# Small molecules identified in raw pork shoulder (Sus scrofa)

A raw pork shoulder roast was frozen, extracted with ethanol and analysed by reverse-phase liquid chromatography with tandem mass spectrometry in positive ion mode. Compound names come from library matching of fragment spectra, within a broad survey of foods.

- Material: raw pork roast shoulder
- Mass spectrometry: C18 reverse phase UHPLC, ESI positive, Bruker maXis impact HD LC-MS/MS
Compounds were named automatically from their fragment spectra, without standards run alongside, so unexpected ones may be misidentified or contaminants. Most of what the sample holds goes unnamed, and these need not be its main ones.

- Anserine
- Carnitine
- Carnosine
- Glycerophosphocholine
- Phenylalanine
- Tryptophan

Carnosine and anserine are histidine dipeptides abundant in skeletal muscle and act as intracellular buffers. Carnitine, which carries fatty acids into mitochondria, is likewise rich in red meat.